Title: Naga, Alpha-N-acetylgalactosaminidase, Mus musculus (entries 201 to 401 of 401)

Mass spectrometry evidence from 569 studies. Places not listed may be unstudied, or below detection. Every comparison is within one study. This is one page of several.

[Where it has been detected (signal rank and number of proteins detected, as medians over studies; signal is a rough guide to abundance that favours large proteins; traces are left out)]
  hippocampus — rank 2700 of 5300 (23 studies, middle half 2300 to 3300)
  pancreatic epithelial cells — rank 2700 of 5400 (1 study)
  NIH-3T3 cells — rank 2700 of 5300 (4 studies, 1800 to 4300)
  hippocampal CA pyramidal cell layer — rank 2300 of 3800 (1 study)
  AML12 cells — rank 2900 of 5800 (2 studies, 2100 to 3700)
  nucleus accumbens — rank 2800 of 5400 (1 study)
  corpus callosum — rank 2700 of 5100 (2 studies)
  glomerular endothelial cells — rank 2400 of 4000 (1 study)
  BMA3.1A7 cells — rank 2900 of 5500 (1 study)
  brain — rank 3000 of 6000 (28 studies, middle half 2500 to 3300)
  small cell lung cancer cells — rank 2900 of 5700 (1 study)
  muscle stem cells — rank 3000 of 5900 (2 studies, 2200 to 3700)
  full-grown oocytes — rank 2300 of 3400 (1 study)
  preCFU-E bone marrow progenitors — rank 2700 of 4400 (1 study)
  retinal progenitor cells — rank 2800 of 4700 (1 study)
  quadriceps muscle — rank 2700 of 4700 (2 studies, 2600 to 2900)
  soleus muscle — rank 2700 of 4500 (4 studies, 1700 to 2900)
  cytotoxic T cells — rank 3300 of 6800 (2 studies, 3100 to 3600)
  dentate gyrus — rank 2800 of 4700 (1 study)
  spermatogonia — rank 3500 of 7300 (1 study)
  NSC-34 cells — rank 3300 of 6300 (1 study)
  back skin — rank 2500 of 3600 (1 study)
  prefrontal cortex — rank 3300 of 6300 (2 studies, 2600 to 4100)
  striatum — rank 3400 of 6100 (6 studies, 1500 to 4200)
  Hoxb8-derived neutrophils — rank 2700 of 3900 (1 study)
  hepatoma cells — rank 4000 of 8600 (1 study)
  immortalized macrophages — rank 3100 of 4900 (1 study)
  cultured hippocampal neurons — rank 3000 of 4400 (1 study)
  pancreatic cancer organoids — rank 3200 of 5100 (1 study)
  B cells — rank 3700 of 6800 (2 studies, 3600 to 3700)
  T cells — rank 3500 of 6100 (3 studies, 1400 to 4000)
  round spermatids — rank 3300 of 5200 (1 study)
  lymph node T cells — rank 3900 of 7000 (1 study)
  posterior presomitic mesoderm — rank 4100 of 7800 (1 study)
  MH22a cells — rank 3700 of 6300 (1 study)
  somites — rank 4200 of 7800 (1 study)
  anterior presomitic mesoderm — rank 4200 of 7800 (1 study)
  embryo head — rank 4100 of 7400 (1 study)
  embryonic stem cells — rank 4200 of 7200 (7 studies, 2800 to 4800)
  B16-F10 cells — rank 4400 of 7400 (1 study)
  cancer-associated fibroblasts — rank 3800 of 5500 (1 study)
  LLC cells — rank 3800 of 5500 (1 study)
  Hepa 1-6 cells — rank 4600 of 7800 (1 study)
  mammary xenograft tumor (Homo sapiens with Mus musculus) — rank 4700 of 8100 (1 study)
  Neuro-2a cells — rank 4500 of 7200 (2 studies, 4100 to 4900)
  pluripotent stem cells — rank 4500 of 7000 (1 study)

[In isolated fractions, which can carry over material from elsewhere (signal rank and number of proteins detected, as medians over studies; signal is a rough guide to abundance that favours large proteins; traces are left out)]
  MIN6 cells, extracellular vesicles — rank 36 of 1100 (1 study)
  splenic dendritic cells, intracellular compartment — rank 71 of 1500 (1 study)
  bone marrow, cytoplasm — rank 580 of 7300 (1 study)
  brain endothelial cells, culture medium — rank 310 of 2000 (1 study)
  bone marrow, membranes — rank 640 of 8500 (1 study)
  kidney tubular epithelial cells, mitochondria — rank 300 of 1400 (1 study)
  brown adipose tissue, mitochondria — rank 560 of 4300 (1 study)
  bone marrow neutrophils, neutrophil extracellular traps — rank 600 of 4600 (1 study)
  8661 pancreatic cancer cells, culture medium — rank 460 of 2600 (1 study)
  mesothelial cells, membranes — rank 790 of 6000 (1 study)
  9091 pancreatic cancer cells, culture medium — rank 560 of 2700 (1 study)
  small intestinal epithelial cells, cytosol — rank 880 of 4900 (1 study)
  bone marrow neutrophils, neutrophil extracellular traps (Mus musculus with SFTS virus) — rank 870 of 4200 (1 study)
  liver, mitochondria — rank 700 of 2500 (2 studies, 640 to 760)
  heart, mitochondria — rank 800 of 3000 (1 study)
  kidney, nuclear extract — rank 1400 of 7200 (1 study)
  brown adipocytes, mitochondria — rank 970 of 3200 (1 study)
  liver, cytoplasm — rank 1500 of 6600 (1 study)
  gonadal white adipocytes, culture medium — rank 1700 of 6900 (1 study)
  lung, nuclear extract — rank 1800 of 7400 (1 study)
  small intestinal epithelial cells, membranes — rank 1700 of 6400 (1 study)
  cerebral cortex, synaptosomes — rank 1900 of 8100 (1 study)
  liver, nuclear extract — rank 1700 of 6500 (1 study)
  hippocampus, synaptosomes — rank 2000 of 8100 (1 study)
  brain microvessels, microvascular fragments — rank 2400 of 9100 (1 study)

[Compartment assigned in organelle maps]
  lysosome — kidney, liver, E14TG2a cells

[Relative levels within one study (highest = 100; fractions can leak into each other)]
  left atrium 100, right atrium 91, right ventricle 35, left ventricle 19
  liver 100, kidney 58, brain 31
  lung 100, spleen 27, kidney 21, thymus 9
  cultured microglia 100, microglia 95, BV-2 cells 12
  liver 100, kidney 90, brain 50
  spleen 100, large intestine 36, bone marrow 34, gonadal adipose tissue 32, down to small intestine 8
  paw skin 100, sciatic nerve 63, dorsal root ganglion 56, dorsal spinal cord 24
  fractions of neural stem cells: nucleus 100, whole 60, cytosol 45
  fractions of 4T1 cells: motile vesicles 100, 2800 g pellet 77, blebbisomes 35, large extracellular vesicles 32, down to small extracellular vesicles 12

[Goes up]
  MYCi361 vs untreated, both activated, in primary B cells from mouse lymph nodes: 2.7x (n=3)
  TLR9 ligand added vs none, in wild-type B cells stimulated with anti-IgM and anti-CD40, in splenic CD23+ B cells from mice, purified and stimulated in vitro: 1.6x (n=4)
  TLR9 ligand added vs none, in Rock1 knockout B cells stimulated with anti-IgM and anti-CD40, in splenic CD23+ B cells from mice, purified and stimulated in vitro: 1.7x (n=4)
  CPT1 inhibitor vs none, both under mTOR inhibitor for 5 days, in single pre-implantation mouse embryos: 1.6x (n=4)
  Zbed6 knockout vs wild type, in C2C12 mouse myoblast cells: 1.8x
  pexidartinib (PLX3397) microglia depletion vs untreated control, in cerebrospinal fluid of 3-month-old C57BL/6J mice: 1.9x (n=9)
  lysolecithin lesion at 14 dpi vs no injection, in corpus callosum of mice: 1.7x (n=5)
  Dmxl1 and Dmxl2 double knockout vs control sgRNA, in conditioned Opti-MEM medium (secretome) of doxycycline-induced Cas9 mouse embryonic fibroblasts: 3.4x (n=5)
  2i + LIF medium vs serum + LIF medium, in 46C mouse embryonic stem cells: 2.5x (n=2)
  4 weeks high-fat diet then 4 weeks chow vs 8 weeks regular chow, in epididymal visceral white adipose tissue of mice: 2.5x (n=5)
  RDEB vs wild type, 10 weeks old, in forepaws of mice: 2.3x (n=3)
  COX10 knockout vs wild type, in gastrocnemius muscle of adult male mice: 2.1x (n=3)
  medium from Atg7 knockout adipocytes vs medium from wild type adipocytes, both on high-fat diet, in medium conditioned for 24 h by gonadal white adipose tissue adipocytes from high-fat-diet-fed mice: 2.4x (n=4)
  remdesivir plus ivermectin vs 0.3 µM remdesivir alone, both infected, in mouse H2.35 liver epithelial cells: 2x (n=3)
  heterozygous Chchd10 mutant knock-in vs wild type, in heart tissue of mice: 1.4x (n=4)
  AAV wild-type Rbm20 vs PBS, in wild-type mice, in hearts of mice: 1.4x (n=4)
  day 4 neutrophils vs day 0 progenitors, control cells, in neutrophils differentiated from mouse Hoxb8 cells for 4 days vs mouse Hoxb8 cell-derived progenitors, before differentiation: 1.8x (n=3)
  differentiated enterocyte-like state (Wnt inhibition with IWP-2) vs crypt-like state (Wnt stimulation with CHIR99021), in mini-gut organoids grown from mouse Lgr5+ intestinal stem cells in Matrigel: 1.7x (n=3)
  differentiated (Wnt inhibition, IWP-2) vs crypt-like (Wnt stimulation, CHIR99021), in mini-gut organoids grown in Matrigel from mouse Lgr5+ intestinal stem cells: 1.7x (n=3)
  unilateral ureteral obstruction vs sham operation, in kidney of adult mice: quantified only in UUO (n=5)
  Apc/Smad4 intestinal cancer cachexia vs wild-type littermates, females, in liver of C57BL/6N-background mice: 1.4x (n=2)
  SEKI melanoma xenograft cachexia vs tumour-free controls, females, in liver of BALB/c nude mice: 1.7x (n=2)
  SEKI melanoma xenograft cachexia vs tumour-free controls, males, in liver of BALB/c nude mice: 1.3x (n=2)
  Nedd4-2 conditional knockout vs control, both on vehicle food, in lungs of adult mice with doxycycline-inducible Nedd4-2 deletion in lung epithelial cells and littermate controls: 1.5x (n=8)
  bleomycin vs saline, in Vcan heterozygous mice, in lung tissue of mice: 2.6x (n=3)
  DNP stimulation vs unstimulated, in secreted proteins from cultured mouse mast cells: 9.6x (n=3)
  IgE, IL-4 and IL-33 vs untreated, in cultured primary mouse mast cells: 1.7x (n=4)
  beta-cell Vps41 knockout vs floxed control, in pancreatic islets of female mice: 1.7x (n=3)
  24 h 2D culture of primary hepatocytes vs whole liver, in primary hepatocytes isolated from liver of adult male C57BL/6NTac mice and 2D-cultured vs liver of adult male C57BL/6NTac mice: 3.1x (n=8)
  old (20 months) vs young (3 months), in right atrium of male C57BL/6J mice: 1.5x (n=5)
  Pkp2 conditional knockout vs control, in right ventricle of mice: 1.8x (n=5)
  old (20 months) vs young (3 months), in right ventricle of male C57BL/6J mice: 1.6x (n=5)
  zygotene vs leptotene spermatocytes, in sorted male germ cells from mouse testis: 2.2x (n=3)
  4 weeks vs 1 week of age, in spleen of C57BL/6J mice: 2.2x (n=10)
  smooth muscle-specific LRP1 knockout vs wild type, in superior mesenteric artery of 14-week-old mice: 2.1x (n=4)
  Mov10l1 conditional knockout vs littermate control, in testes of adult mice: 1.7x (n=5)
  NHWD870 (4 mg/kg, 3 weeks) vs untreated, in testis of six-week-old male C57 mice: 1.3x (n=3)

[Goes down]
  trametinib plus nintedanib (3 days) vs untreated, in secreted proteins in concentrated culture supernatant of mouse 9091 pancreatic cancer cells: 1.5x (n=3)
  LPS + IL-4 stimulation vs naive, in primary B cells from mouse lymph nodes, activated in culture: 4.5x (n=3)
  activated vs naive, in primary B cells from mouse lymph nodes: 5.9x (n=3)
  LPS and IL-4 (24 h) vs naive, in CD19+ B cells sorted from lymph nodes of adult C57BL/6 mice: 3x (n=3)
  anti-CD40 (40 h) vs naive, in B cells purified from lymph nodes of adult C57BL/6 mice: 2x (n=3)
  anti-CD40 + IL-4 (40 h) vs naive, in B cells purified from lymph nodes of adult C57BL/6 mice: 9.2x (n=3)
  anti-IgM (40 h) vs naive, in B cells purified from lymph nodes of adult C57BL/6 mice: 5.5x (n=3)
  anti-IgM + anti-CD40 (40 h) vs naive, in B cells purified from lymph nodes of adult C57BL/6 mice: 8.1x (n=3); this study has 2 more such comparisons
  LPS (10 ng/ml, 24 h) vs untreated, in bone marrow-derived macrophages differentiated in vitro with M-CSF from C57BL/6J mice: 1.6x (n=4)
  CD3/CD28 activation for 24 h vs non-stimulated, empty vector, in primary CD4+ T cells from mice transduced with an empty vector: 2.1x (n=4)
  CD3/CD28 activation for 48 h vs non-stimulated, empty vector, in primary CD4+ T cells from mice transduced with an empty vector: 2.5x (n=4)
  CD3/CD28 stimulation for 48 h vs not stimulated, Foxk1 knockout, in CD8+ T cells from wild-type mice: 7.5x (n=4)
  wild-type C. rodentium-attached cells (6 dpi) vs uninfected, in EpCAM+ colonic epithelial cells sorted from distal colon of C57BL/6 mice: 1.6x (n=3)
  CRM12 C. rodentium-attached cells (6 dpi) vs uninfected, in EpCAM+ colonic epithelial cells sorted from distal colon of C57BL/6 mice: 1.3x (n=3)
  CLPP siRNA vs control, both treated with 1.5 mM IMT for 48 h, in mouse embryonic fibroblasts: 1.8x (n=4)
  24 h of epiblast-like cell induction vs untreated, in mouse embryonic stem cells (E14TG2a) differentiated towards epiblast-like cells: 2.9x (n=4)
  72 h of epiblast-like cell induction vs untreated, in mouse embryonic stem cells (E14TG2a) differentiated towards epiblast-like cells: 3.5x (n=4)
  serum/LIF steady state vs 2iL ground state, in mouse E14Tg2a embryonic stem cells: quantified only in 2iL ground state (n=3)
  epiblast-like stem cells (72 h) vs 2iL ground state, in mouse E14Tg2a embryonic stem cells: quantified only in 2iL ground state (n=3)
  2iL to serum/LIF for 1 day vs 2iL, in mouse E14Tg2a embryonic stem cells: quantified only in 2iL ground state (n=3)
  2iL to serum/LIF for 3 days vs 2iL, in mouse E14Tg2a embryonic stem cells: quantified only in 2iL ground state (n=3)
  2iL to serum/LIF for 7 days vs 2iL, in mouse E14Tg2a embryonic stem cells: quantified only in 2iL ground state (n=3)
  epiblast-like cells (48 h differentiation) vs naive embryonic stem cells, both wild type, in epiblast-like cells differentiated for 48 h from mouse J1 embryonic stem cells vs naive mouse J1 embryonic stem cells cultured in 2i/LIF: 3.3x (n=3)
  Borcs7 knockout vs vector control, in Hoxb8-derived mouse macrophages: 1.7x (n=8)
  CCDC134 knockout vs control sgRen, in Hoxb8-immortalized myeloid progenitors from C57BL/6 mice differentiated into macrophages in culture: 1.6x (n=4)
  LPS (24 h) vs untreated, in wild type cells, in immortalized adult-derived mouse microglial (IMG) cells: 1.8x (n=3)
  LPS (24 h) vs untreated, in Kdm5b knockout cells, in immortalized adult-derived mouse microglial (IMG) cells: 1.8x (n=3)
  LPS (24 h) vs untreated, in immortalized mouse macrophages (wild type): 3x (n=3)
  LPS (6 h) vs untreated, in MARCKS knockout cells, in immortalized mouse macrophages with CRISPR MARCKS knockout: 4.7x (n=3)
  LPS (24 h) vs untreated, in MARCKS knockout cells, in immortalized mouse macrophages with CRISPR MARCKS knockout: 3.1x (n=3)
  high-fat diet-induced obesity vs chow-fed control, in inguinal white adipose tissue of adult male C57BL/6J mice: 1.9x (n=5)
  wild-type Citrobacter rodentium infection vs uninfected, in intestinal epithelial cells isolated from the colon of mice: 1.4x (n=2)
  Mycobacterium tuberculosis infection (MOI 5, 24 h) vs uninfected, in J774.2 mouse macrophage cells: 1.9x (n=3)
  Coxiella burnetii infection vs uninfected, in extracellular vesicles from J774 mouse macrophage cultures: 1.6x
  4 weeks vs 1 week of age, in kidney of C57BL/6J mice: 1.7x (n=10)
  CCl4 vs olive oil control, in liver of male C57BL/6 mice: 1.3x (n=3)
  high-fat diet vs chow diet, both vehicle-treated, in liver tissue of adult male C57BL/6N mice on a high-fat diet vs liver tissue of adult male C57BL/6N mice on a chow diet: 1.7x (n=3)
  high-fat diet vs normal chow diet, in liver of adult male C57BL/6J mice: 3.6x (n=2)
  4 weeks vs 1 week of age, in liver of C57BL/6J mice: 2.3x (n=10)
  hepatocyte Tsc1 knockout vs wild type, in livers of adult female mice after 24 h fasting: 1.5x (n=4)
  advanced NASH (fibrotic) vs normal, in liver of mice: 1.5x (n=8)
  high-fat diet vs normal chow diet, in liver of mice: 1.8x (n=8)
  low arginine vs normal arginine medium, both with DMSO, in mouse MBEC4 brain microvascular endothelial cells: 2x (n=3)
  low arginine vs normal arginine medium, both with GCN2iB, in mouse MBEC4 brain microvascular endothelial cells: 1.8x (n=3)
  osmotic stress (sucrose 450 mosm/L, 24 h) vs control medium, both Bpgm knockdown, in mouse embryonic fibroblast (MEF) cells: 1.8x (n=5)
  EVs from cytokine-treated cells vs EVs from untreated cells, in small extracellular vesicles secreted by mouse MIN6 beta cells: 14x (n=3)
  CpG vs mock, in MutuDC dendritic cell line from mouse: 2.2x (n=3)
  bafilomycin A1 vs mock, in MutuDC dendritic cell line from mouse: 4.5x (n=3)
  BB94 vs DMSO, in conditioned medium of cultured pancreatic cancer cells derived from KPCP mouse tumors: 1.5x (n=3)

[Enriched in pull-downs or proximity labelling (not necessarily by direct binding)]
  LysoTag lysosome IP vs mock IP, wild-type VPS35, in anti-HA pull-downs from immortalized mouse embryonic fibroblasts: 38x (n=6)
  LysoTag lysosome IP vs mock IP, VPS35 D620N, in anti-HA pull-downs from immortalized mouse embryonic fibroblasts: 56x (n=6)
  LysoTag lysosome IP vs mock IP, in anti-HA pull-downs from homozygous VPS35 D620N knock-in mouse embryonic fibroblasts: 18x (n=6)
  TMEM192-3xHA Lyso-IP vs TMEM192-2xFlag control IP, in lysosomal immunoprecipitates from doxycycline-inducible Cas9 mouse embryonic fibroblasts expressing TMEM192 tags: 4.3x (n=4)
  HRP-coated E. coli phagosome labeling vs unlabeled E. coli control, in phagosome lumen proximity-labeling pull-downs from immortalized mouse bone marrow-derived macrophages: quantified only in HRP E. coli (n=3)
  LysoTag (L+) lysosome IP vs control (L-) IP, in lysosome immunoprecipitates from liver of adult mice: 170x (n=3)
  TMEM192-3xHA anti-HA LysoIP vs untagged background, cells without human APOE, in anti-HA lysosome immunoprecipitates from mouse Neuro-2a neuroblastoma cells: 360x (n=3)
  TMEM192-3xHA anti-HA LysoIP vs untagged background, cells expressing human APOE3, in anti-HA lysosome immunoprecipitates from mouse Neuro-2a neuroblastoma cells: 1400x (n=3)
  TMEM192-3xHA anti-HA LysoIP vs untagged background, cells expressing human APOE4, in anti-HA lysosome immunoprecipitates from mouse Neuro-2a neuroblastoma cells: 18000x (n=3)

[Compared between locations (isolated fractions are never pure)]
  MoVes vs small EVs, in extracellular vesicles from mouse 4T1 breast cancer cells: 9.6x higher (n=3)
  MoVes vs large EVs, in extracellular vesicles from mouse 4T1 breast cancer cells: 2.8x higher (n=3)
  brain capillary fraction vs whole brain lysate, in Mus musculus: 2.7x higher (n=4)
  isolated brain endothelial cells vs full brain tissue, in Mus musculus: 4.8x higher (n=4)
  GFP-positive interneurons vs GFP-negative cells, both from sham mice, in Mus musculus: 3.7x lower (n=6)
  GFP-positive interneurons vs GFP-negative cells, both sham, in Mus musculus: 2.7x lower (n=6)
  dorsal spinal cord vs dorsal root ganglia, in Mus musculus: 2.2x lower (n=6)
  kidney vs brain, in Mus musculus: 1.9x higher (n=2)
  kidney vs brain, in Mus musculus: 1.8x higher (n=2)
  kidney vs liver, ZT7, in Mus musculus nuclear extract: 1.6x higher (n=3)
  left atrium vs left ventricle, in heart tissue of mice: 4.8x higher (n=3)
  lobule layer 8 vs lobule layer 1, in hepatocytes sorted by CD73 and E-cadherin from mouse liver: 2.1x lower (n=5)
  liver vs brain, in Mus musculus: 3.3x higher (n=2)
  liver vs brain, in Mus musculus: 2x higher (n=2)
  lung vs kidney, in Mus musculus: 4.2x higher (n=3)
  nucleus vs whole cell input, in mouse neural stem cells: 1.7x higher (n=4)
  nucleus vs cytosol, in mouse neural stem cells: 2.2x higher (n=4)
  sorted mast cells vs total peritoneal exudate cells, in Mus musculus: 6.9x higher (n=6)
  pDC vs cDC1, in Mus musculus: 2.4x lower (n=4)
  podocytes vs endothelial cells, in Mus musculus: 1.9x higher (n=5)
  preCFU-E vs preMegE, both wild type, in Mus musculus: 2.7x lower (n=3)
  right atrium vs right ventricle, in heart tissue of mice: 2.4x higher (n=3)
  tendon vs central muscle, in soleus muscle of mice, dissected into parts: 4.4x higher (n=4)
  tendon vs muscle-tendon junction, in soleus muscle of mice, dissected into parts: 2.9x higher (n=4)
  thymus vs spleen, in Mus musculus: 3.3x lower (n=3)